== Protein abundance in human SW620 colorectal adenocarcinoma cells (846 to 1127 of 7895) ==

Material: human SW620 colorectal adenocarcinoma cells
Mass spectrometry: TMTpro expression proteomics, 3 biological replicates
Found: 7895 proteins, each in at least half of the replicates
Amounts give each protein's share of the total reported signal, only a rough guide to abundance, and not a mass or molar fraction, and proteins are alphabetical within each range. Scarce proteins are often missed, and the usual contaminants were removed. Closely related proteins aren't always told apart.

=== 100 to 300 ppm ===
ABCF1 ATP-binding cassette sub-family F member 1
ACACA Acetyl-CoA carboxylase 1
ACAT2 Acetyl-CoA acetyltransferase, cytosolic
ACO1 Cytoplasmic aconitate hydratase
ACOT9 Acyl-coenzyme A thioesterase 9, mitochondrial
ACP1 Low molecular weight phosphotyrosine protein phosphatase
ACSL4 Long-chain-fatty-acid--CoA ligase 4
ACTR1A Alpha-centractin
ADH5 Alcohol dehydrogenase class-3
ADSS2 Adenylosuccinate synthetase isozyme 2
AHSA1 Activator of 90 kDa heat shock protein ATPase homolog 1
AKAP8 A-kinase anchor protein 8
ALDH1B1 Aldehyde dehydrogenase X, mitochondrial
ALDH7A1 Alpha-aminoadipic semialdehyde dehydrogenase
ANP32B Acidic leucine-rich nuclear phosphoprotein 32 family member B
AP1M1 AP-1 complex subunit mu-1
AP2A1 AP-2 complex subunit alpha-1
ARGLU1 Arginine and glutamate-rich protein 1
ARPC5 Actin-related protein 2/3 complex subunit 5
ASH2L Set1/Ash2 histone methyltransferase complex subunit ASH2
ATP6V1B2 V-type proton ATPase subunit B, brain isoform
BAG2 BAG family molecular chaperone regulator 2
BMS1 Ribosome biogenesis protein BMS1 homolog
BRIX1 Ribosome biogenesis protein BRX1 homolog
CALD1 Caldesmon
CALM3 Calmodulin-3
CALU Calumenin
CAPN2 Calpain-2 catalytic subunit
CAPNS1 Calpain small subunit 1
CARM1 Histone-arginine methyltransferase CARM1
CARS2 Probable cysteine--tRNA ligase, mitochondrial
CCDC47 PAT complex subunit CCDC47
CD63 CD63 antigen
CDK1 Cyclin-dependent kinase 1
CENPF Centromere protein F
CFDP1 Craniofacial development protein 1
CHMP1B Charged multivesicular body protein 1b
CIAPIN1 Anamorsin
CIRBP Cold-inducible RNA-binding protein
CISD1 CDGSH iron-sulfur domain-containing protein 1
CLUH Clustered mitochondria protein homolog
CNDP2 Cytosolic non-specific dipeptidase
CNOT1 CCR4-NOT transcription complex subunit 1
COMT Catechol O-methyltransferase
COPS2 COP9 signalosome complex subunit 2
COPS4 COP9 signalosome complex subunit 4
CORO1B Coronin-1B
COTL1 Coactosin-like protein
CPNE3 Copine-3
CPOX Oxygen-dependent coproporphyrinogen-III oxidase, mitochondrial
CPT1A Carnitine O-palmitoyltransferase 1, liver isoform
CRABP2 Cellular retinoic acid-binding protein 2
CSNK2A1 Casein kinase II subunit alpha
CSTF3 Cleavage stimulation factor subunit 3
CTBP2 C-terminal-binding protein 2
CTSC Dipeptidyl peptidase 1
CTSD Cathepsin D
CUL3 Cullin-3
CUL4A Cullin-4A
CYCS Cytochrome c
DCTN2 Dynactin subunit 2
DDOST Dolichyl-diphosphooligosaccharide--protein glycosyltransferase 48 kDa subunit
DDX10 Probable ATP-dependent RNA helicase DDX10
DIDO1 Death-inducer obliterator 1
DIS3 Exosome complex exonuclease RRP44
DLG1 Disks large homolog 1
DNAJB11 DnaJ homolog subfamily B member 11
DPYSL3 Dihydropyrimidinase-related protein 3
ECH1 Delta(3,5)-Delta(2,4)-dienoyl-CoA isomerase, mitochondrial
ECPAS Proteasome adapter and scaffold protein ECM29
EEF1E1 Eukaryotic translation elongation factor 1 epsilon-1
EFHD2 EF-hand domain-containing protein D2
EHD1 EH domain-containing protein 1
EIF3E Eukaryotic translation initiation factor 3 subunit E
EIF3F Eukaryotic translation initiation factor 3 subunit F
EIF3H Eukaryotic translation initiation factor 3 subunit H
EIF3J Eukaryotic translation initiation factor 3 subunit J
EIF3L Eukaryotic translation initiation factor 3 subunit L
EIF5 Eukaryotic translation initiation factor 5
ELAC2 Zinc phosphodiesterase ELAC protein 2
EML4 Echinoderm microtubule-associated protein-like 4
EPB41 Protein 4.1
EPB41L2 Band 4.1-like protein 2
EPCAM Epithelial cell adhesion molecule
ERO1A ERO1-like protein alpha
ESD S-formylglutathione hydrolase
FDPS Farnesyl pyrophosphate synthase
FKBP9 Peptidyl-prolyl cis-trans isomerase FKBP9
FLOT1 Flotillin-1
FLOT2 Flotillin-2
FTSJ3 pre-rRNA 2'-O-ribose RNA methyltransferase FTSJ3
FXR1 RNA-binding protein FXR1
GALNT7 N-acetylgalactosaminyltransferase 7
GATD3 Glutamine amidotransferase-like class 1 domain-containing protein 3, mitochondrial
GEMIN5 Gem-associated protein 5
GFM1 Elongation factor G, mitochondrial
GGCT Gamma-glutamylcyclotransferase
GLO1 Lactoylglutathione lyase
GLRX3 Glutaredoxin-3
GLS Glutaminase kidney isoform, mitochondrial
GLUL Glutamine synthetase
GNB1 Guanine nucleotide-binding protein G(I)/G(S)/G(T) subunit beta-1
GOT1 Aspartate aminotransferase, cytoplasmic
GPT2 Alanine aminotransferase 2
GRB2 Growth factor receptor-bound protein 2
GSTK1 Glutathione S-transferase kappa 1
GTPBP4 GTP-binding protein 4
H3-7 Histone H3-7
HCFC1 Host cell factor 1
HEATR1 HEAT repeat-containing protein 1
HEXB Beta-hexosaminidase subunit beta
HNRNPH2 Heterogeneous nuclear ribonucleoprotein H2
HP1BP3 Heterochromatin protein 1-binding protein 3
HSD17B12 Very-long-chain 3-oxoacyl-CoA reductase
HSD17B4 Peroxisomal multifunctional enzyme type 2
HSPA14 Heat shock 70 kDa protein 14
ILK Scaffold protein ILK
INF2 Inverted formin-2
ITGB1 Integrin beta-1
KHDRBS1 KH domain-containing, RNA-binding, signal transduction-associated protein 1
KLC1 Kinesin light chain 1
KPNA4 Importin subunit alpha-3
LACTB2 Endoribonuclease LACTB2
LARP1 La-related protein 1
LIMA1 LIM domain and actin-binding protein 1
LIMS1 LIM and senescent cell antigen-like-containing domain protein 1
LMAN1 Protein ERGIC-53
LRRC47 Leucine-rich repeat-containing protein 47
LUC7L3 Luc7-like protein 3
MAP1B Microtubule-associated protein 1B
MAT2B Methionine adenosyltransferase 2 subunit beta
MFAP1 Microfibrillar-associated protein 1
MISP Mitotic interactor and substrate of PLK1
MPHOSPH10 U3 small nucleolar ribonucleoprotein protein MPP10
MRPL39 Large ribosomal subunit protein mL39
MRPS34 Small ribosomal subunit protein mS34
MTHFD2 Bifunctional methylenetetrahydrofolate dehydrogenase/cyclohydrolase, mitochondrial
MYG1 MYG1 exonuclease
MYL12B Myosin regulatory light chain 12B
MYO1C Unconventional myosin-Ic
NAA50 N-alpha-acetyltransferase 50
NAMPT Nicotinamide phosphoribosyltransferase
NANS N-acetylneuraminate-9-phosphate synthase
NDUFA10 NADH dehydrogenase [ubiquinone] 1 alpha subcomplex subunit 10, mitochondrial
NDUFA8 NADH dehydrogenase [ubiquinone] 1 alpha subcomplex subunit 8
NDUFV1 NADH dehydrogenase [ubiquinone] flavoprotein 1, mitochondrial
NHERF1 Na(+)/H(+) exchange regulatory cofactor NHE-RF1
NIBAN2 Protein Niban 2
NKRF NF-kappa-B-repressing factor
NLN Neurolysin, mitochondrial
NME1 Nucleoside diphosphate kinase A
NOC3L Nucleolar complex protein 3 homolog
NOMO2 BOS complex subunit NOMO2
NSFL1C NSFL1 cofactor p47
NUDT21 Cleavage and polyadenylation specificity factor subunit 5
NUP133 Nuclear pore complex protein Nup133
NUP153 Nuclear pore complex protein Nup153
NUP155 Nuclear pore complex protein Nup155
NUTF2 Nuclear transport factor 2
OSBPL8 Oxysterol-binding protein-related protein 8
OTUB1 Ubiquitin thioesterase OTUB1
OXR1 Oxidation resistance protein 1
PABPC4 Polyadenylate-binding protein 4
PBRM1 Protein polybromo-1
PCBP2 Poly(rC)-binding protein 2
PDHA1 Pyruvate dehydrogenase E1 component subunit alpha, somatic form, mitochondrial
PDLIM5 PDZ and LIM domain protein 5
PDS5B Sister chromatid cohesion protein PDS5 homolog B
PEPD Xaa-Pro dipeptidase
PFDN2 Prefoldin subunit 2
PGAM5 Serine/threonine-protein phosphatase PGAM5, mitochondrial
PGM1 Phosphoglucomutase-1
PIN1 Peptidyl-prolyl cis-trans isomerase NIMA-interacting 1
PLAA Phospholipase A-2-activating protein
PLOD3 Multifunctional procollagen lysine hydroxylase and glycosyltransferase LH3
PNP Purine nucleoside phosphorylase
POLD1 DNA polymerase delta catalytic subunit
POR NADPH--cytochrome P450 reductase
PPAT Amidophosphoribosyltransferase
PPFIBP1 Liprin-beta-1
PPIL1 Peptidyl-prolyl cis-trans isomerase-like 1
PPP1CC Serine/threonine-protein phosphatase PP1-gamma catalytic subunit
PPP1R12A Protein phosphatase 1 regulatory subunit 12A
PPP5C Serine/threonine-protein phosphatase 5
PPP6C Serine/threonine-protein phosphatase 6 catalytic subunit
PRDX5 Peroxiredoxin-5, mitochondrial
PRKAR2A cAMP-dependent protein kinase type II-alpha regulatory subunit
PRKCA Protein kinase C alpha type
PSMA6 Proteasome subunit alpha type-6
PSMD10 26S proteasome non-ATPase regulatory subunit 10
PSMD14 26S proteasome non-ATPase regulatory subunit 14
PSMD8 26S proteasome non-ATPase regulatory subunit 8
PSPC1 Paraspeckle component 1
PTK7 Inactive tyrosine-protein kinase 7
PTPN11 Tyrosine-protein phosphatase non-receptor type 11
PUM3 Pumilio homolog 3
PYCR2 Pyrroline-5-carboxylate reductase 2
RAB14 Ras-related protein Rab-14
RAB2A Ras-related protein Rab-2A
RAD23B UV excision repair protein RAD23 homolog B
RANBP1 Ran-specific GTPase-activating protein
RAP1B Ras-related protein Rap-1b
RBBP4 Histone-binding protein RBBP4
RBM10 RNA-binding protein 10
RBM12 RNA-binding protein 12
RBM22 Pre-mRNA-splicing factor RBM22
RBM25 RNA-binding protein 25
RBM39 RNA-binding protein 39
RBM4 RNA-binding protein 4
RCN1 Reticulocalbin-1
REEP5 Receptor expression-enhancing protein 5
RFC2 Replication factor C subunit 2
RFC4 Replication factor C subunit 4
RNH1 Ribonuclease inhibitor
RPA2 Replication protein A 32 kDa subunit
RPL18 Large ribosomal subunit protein eL18
RPS27 Small ribosomal subunit protein eS27
RPS28 Small ribosomal subunit protein eS28
S100A10 Protein S100-A10
S100A13 Protein S100-A13
S100A4 Protein S100-A4
SART1 U4/U6.U5 tri-snRNP-associated protein 1
SDHB Succinate dehydrogenase [ubiquinone] iron-sulfur subunit, mitochondrial
SEC11A Signal peptidase complex catalytic subunit SEC11A
SEC23B Protein transport protein Sec23B
SEC23IP SEC23-interacting protein
SEC31A Protein transport protein Sec31A
SEPTIN11 Septin-11
SERPINB6 Serpin B6
SF3A2 Splicing factor 3A subunit 2
SF3A3 Splicing factor 3A subunit 3
SFN 14-3-3 protein sigma
SFXN1 Sideroflexin-1
SHTN1 Shootin-1
SLC1A5 Neutral amino acid transporter B(0)
SLK STE20-like serine/threonine-protein kinase
SMARCC1 SWI/SNF complex subunit SMARCC1
SMCHD1 Structural maintenance of chromosomes flexible hinge domain-containing protein 1
SMU1 WD40 repeat-containing protein SMU1
SNRNP40 U5 small nuclear ribonucleoprotein 40 kDa protein
SNRPB2 U2 small nuclear ribonucleoprotein B''
SRP9 Signal recognition particle 9 kDa protein
SRRM1 Serine/arginine repetitive matrix protein 1
SRSF9 Serine/arginine-rich splicing factor 9
STAG2 Cohesin subunit SA-2
STAT1 Signal transducer and activator of transcription 1-alpha/beta
STOML2 Stomatin-like protein 2, mitochondrial
SUPT5H Transcription elongation factor SPT5
SUPT6H Transcription elongation factor SPT6
SYK Tyrosine-protein kinase SYK
TBL3 Transducin beta-like protein 3
TJP1 Tight junction protein 1
TMED10 Transmembrane emp24 domain-containing protein 10
TMED9 Transmembrane emp24 domain-containing protein 9
TMOD3 Tropomodulin-3
TMX1 Thioredoxin-related transmembrane protein 1
TNKS1BP1 182 kDa tankyrase-1-binding protein
TNPO1 Transportin-1
TPM3 Tropomyosin alpha-3 chain
TRIM29 Tripartite motif-containing protein 29
TSR1 Pre-rRNA-processing protein TSR1 homolog
TTC1 Tetratricopeptide repeat protein 1
TTLL12 Tubulin--tyrosine ligase-like protein 12
TUBA1A Tubulin alpha-1A chain
TUBB3 Tubulin beta-3 chain
TXLNA Alpha-taxilin
UGP2 UTP--glucose-1-phosphate uridylyltransferase
UQCRC1 Cytochrome b-c1 complex subunit 1, mitochondrial
VASP Vasodilator-stimulated phosphoprotein
VPS29 Vacuolar protein sorting-associated protein 29
WDR3 WD repeat-containing protein 3
WDR43 WD repeat-containing protein 43
WFS1 Wolframin
WNK1 Serine/threonine-protein kinase WNK1
XPNPEP1 Xaa-Pro aminopeptidase 1
XPO5 Exportin-5
YLPM1 YLP motif-containing protein 1
ZC3H15 Zinc finger CCCH domain-containing protein 15
ZC3HAV1 Zinc finger CCCH-type antiviral protein 1
ZNF106 Zinc finger protein 106
ZNF622 Cytoplasmic 60S subunit biogenesis factor ZNF622
ZRANB2 Zinc finger Ran-binding domain-containing protein 2